# Gallus gallus SUMO3 (Small ubiquitin-related modifier 3) [Q5ZHQ1]

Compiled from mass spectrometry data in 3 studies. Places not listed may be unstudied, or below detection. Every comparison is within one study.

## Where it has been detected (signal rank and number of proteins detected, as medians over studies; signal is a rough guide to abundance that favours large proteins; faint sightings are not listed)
bursa of Fabricius (Gallus gallus with Reticuloendotheliosis virus): rank 2500 of 5600 (1 study)

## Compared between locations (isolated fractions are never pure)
Gallus gallus embryo cells; migrasomes (collagen) vs cell body: 1.8x lower (n=3)
Gallus gallus embryo cells; migrasomes (trypsin) vs cell body: 2.5x lower (n=2)

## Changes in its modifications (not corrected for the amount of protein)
S27 phosphorylation (Q5ZHQ1): chicken embryos (blastoderm); diapause (cold storage at 16 °C for about a week) vs fresh: 1.4x higher (n=3)